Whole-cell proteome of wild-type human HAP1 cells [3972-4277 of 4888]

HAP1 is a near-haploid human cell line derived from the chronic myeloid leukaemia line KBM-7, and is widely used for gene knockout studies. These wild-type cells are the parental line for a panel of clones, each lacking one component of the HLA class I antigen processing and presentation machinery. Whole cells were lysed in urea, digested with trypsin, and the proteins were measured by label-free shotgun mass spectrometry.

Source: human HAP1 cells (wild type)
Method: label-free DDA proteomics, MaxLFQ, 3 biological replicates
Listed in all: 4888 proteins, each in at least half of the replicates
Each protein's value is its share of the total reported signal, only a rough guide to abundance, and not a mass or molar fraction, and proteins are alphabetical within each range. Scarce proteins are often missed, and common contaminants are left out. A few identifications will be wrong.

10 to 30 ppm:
ABLIM1; ACBD6; ACSF2; ACTMAP; ACTR5; AEBP2; AGO1; AGO3; ANKRD54; ANKZF1; ARFGEF2; ARHGAP18; ARHGEF10; ARMC9; ASDURF; ATAD1; ATM; ATP5MK; AVEN; BAD; BAG4.
BAG5; BAIAP2; BCL7C; BCORL1; BDH1; BICD1; BRD8; BRSK2; C1orf50; C2orf49; C3orf38; C8orf82; CAMK1D; CAMKK2; CARMIL1; CASC3; CASP9; CCDC134; CCDC22; CD70; CD9.
CDC25C; CDK12; CEP192; CEP76; CFAP20DC; CHD8; CHDH; CIZ1; CLK3; CLN5; CMC4; COG8; COMMD6; COX6C; CRIP2; CTCF; CXADR; DCAF11; DENND11; DHCR7; DHRS11.
DHX8; DNAJB4; DNM3; DPH1; DPH6; DPP10; DPYSL3; DSC2; DVL3; EBF3; EIF4ENIF1; ELP6; EMC1; ERCC3; ERCC4; ESYT2; ETNK1; FADD; FAHD1; FAM117B; FAM53B.
FBXO21; FBXO3; FBXO7; FBXW11; FNBP1L; FRA10AC1; FYTTD1; GABPB1; GAN; GFM2; GINS2; GLE1; GMPPA; GNB1L; GPATCH11; GRB10; GTF2H4; GXYLT1; GYG2; HAUS7; HECTD3.
HELZ; HIF1AN; HJURP; HOMER2; HSD17B8; HSF1; HYCC1; IFT172; IFT27; ING2; INTS2; INTS6; ITGA4; KDELR1; KDM3A; KDSR; KHDRBS3; LAMTOR2; LARP6; LENG8; LIMCH1.
LIN28A; LLGL2; LNPEP; LRCH3; LRRC41; MAP2K7; MAP3K20; MCAT; MCCC1; MCEE; MED30; MEN1; METTL14; METTL21A; MFN1; MIA3; MICAL1; MIER1; MINDY3; MLYCD; MMGT1.
MOB1B; MORC3; MPP1; MRPL18; MRPL22; MRPL47; MSRB2; MYH14; MYL6B; N4BP1; NAA40; NCAPD3; NCOR2; NDUFA12; NDUFB4; NECAP1; NECTIN2; NEDD4; NF2; NIBAN1; NIT1.
NME3; NMT2; NOM1; NOVA2; NSMCE4A; NUDT16; NUDT4; NUP42; OIP5; OTX2; PARG; PASK; PCCA; PCF11; PDCD2; PET100; PGM2L1; PHACTR4; PIP4K2C; PIP5K1A; PLEKHM2.
PMM1; PNMA2; POLE2; POLR1A; POP4; PPCDC; PPIC; PPIL3; PPP1R9A; PPP3CB; PRKAA2; PRKACB; PRKCD; PSMG4; PTPN2; PVR; PYURF; RAB13; RAB23; RAB24; RAB6D.
RABGEF1; RABL2A; RAD54L2; RALGAPB; RANBP9; RARS2; RBM6; RIOK2; RMC1; RMI1; RMI2; RNASET2; RNF123; RP9; RPAIN; RPP25; RPS6KB1; RRM2B; RTF2; SBNO1; SDF2L1.
SDHC; SELENOF; SEPTIN3; SETD2; SETDB1; SH3BP4; SHROOM2; SIN3B; SIRT2; SIRT3; SKP2; SLC12A2; SLC1A4; SLC5A6; SLC7A6OS; SNX17; SNX33; SPATS2; SPECC1; SPTLC2; SRR.
STAM2; STX10; STX5; SUFU; SURF2; TAF10; TAF5; TAF7; TAMM41; TBC1D10B; TBCC; TCF7L2; TFAP4; TFDP1; THADA; THAP11; THAP12; TMCO1; TMED8; TMEM70; TOMM6.
TOP2B; TPMT; TRAPPC13; TRIM32; TRMT1; TSC22D2; TSPO; TTC28; TTC38; TTI2; UBAP1; UBE2G2; UNG; USP1; USP3; USP36; USP4; VIPAS39; VPS37C; VPS72; VTI1B.
WASHC2C; WDFY3; WDR73; WDR91; WNK2; WRAP73; YIPF4; ZCCHC17; ZMIZ2; ZNF830; ZNRF2; ZYG11B.